Title: Os08g0109300, Probable adenylate kinase 2, chloroplastic in Oryza sativa [Q6ZC69]

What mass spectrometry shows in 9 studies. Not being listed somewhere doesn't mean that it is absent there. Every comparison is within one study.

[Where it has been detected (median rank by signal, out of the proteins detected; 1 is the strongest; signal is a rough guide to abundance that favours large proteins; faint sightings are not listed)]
• leaf; rank 550 of 6200 (7 studies, 220 to 2900)
• seed; rank 560 of 6000 (1 study)
• seedling; rank 1000 of 4200 (1 study)
• leaf (Oryza sativa with Magnaporthe oryzae); rank 1300 of 2300 (1 study)
• shoot; rank 2100 of 4300 (1 study)
• shoot (Oryza sativa with Rhizoctonia solani); rank 2100 of 4300 (1 study)

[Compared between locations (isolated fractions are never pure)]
• seed vs leaf, in Oryza sativa: 8.7-fold higher (n=3)